**Mus musculus Collectrin (Cltrn) [Q9ESG4]**

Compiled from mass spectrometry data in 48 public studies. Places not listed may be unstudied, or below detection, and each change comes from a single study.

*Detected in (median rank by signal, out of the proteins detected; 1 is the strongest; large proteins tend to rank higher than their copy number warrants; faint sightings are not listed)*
kidney tubules; #190 of 6100 (2 studies)
kidney cortex; #350 of 1700 (1 study)
MIN6 cells; #890 of 8300 (1 study)
urine; #260 of 640 (3 studies, 220 to 580)
kidney; #880 of 5100 (26 studies, middle half 600 to 1200)
glomerulus; #810 of 4100 (2 studies, 240 to 1400)
renal proximal tubule cells; #830 of 2000 (1 study)
pancreatic islets; #1700 of 5900 (5 studies, 960 to 3000)
retina; #3300 of 6100 (2 studies, 2900 to 3700)
liver; #4700 of 11000 (1 study)
brain endothelial cells; #4400 of 7200 (1 study)
brain; #5500 of 11000 (1 study)
glomeruli; #5300 of 9700 (1 study)

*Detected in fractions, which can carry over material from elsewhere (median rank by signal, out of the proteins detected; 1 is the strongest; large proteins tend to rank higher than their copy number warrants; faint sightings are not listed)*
kidney, nuclear extract; #850 of 7200 (1 study)
kidney, integral membranes; #440 of 1700 (1 study)
kidney, extracted fraction; #560 of 2300 (1 study)

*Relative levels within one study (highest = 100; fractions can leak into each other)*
kidney 100, brain 10, liver 6
kidney 100
kidney 100, liver 36, brain 27

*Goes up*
kidney of C57BL/6J mice | 4 weeks vs 1 week of age | 6.2× (n=10)

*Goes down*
kidney of adult mice | unilateral ureteral obstruction vs sham operation | 55× (n=5)
kidney of adult male C57BL/6 mice | sepsis-associated acute kidney injury vs sepsis without kidney injury, both 24 h after LPS | 1.5× (n=6)
kidney of male mice | ischemia-reperfusion injury vs sham, both on control diet | 1.7× (n=3)
kidney of mice with hepatocyte-specific Uox deletion and control mice | liver-specific Uox knockout vs control | 1.9× (n=6)
mouse MIN6 pancreatic beta-cells | Tmed6 knockdown vs control | 1.9× (n=4)

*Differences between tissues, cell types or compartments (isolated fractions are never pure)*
Mus musculus | kidney vs brain | 10× higher (n=2)
Mus musculus | kidney vs brain | 3.6× higher (n=2)
Mus musculus nuclear extract | kidney vs liver, ZT4 | quantified only in Kidney ZT4 (n=3)
Mus musculus nuclear extract | kidney vs liver, ZT7 | quantified only in Kidney ZT7 (n=3)
Mus musculus nuclear extract | kidney vs liver, ZT10 | quantified only in Kidney ZT10 (n=3)
Mus musculus | liver vs brain | 1.3× higher (n=2)
Mus musculus | lung vs kidney | quantified only in kidney (n=3)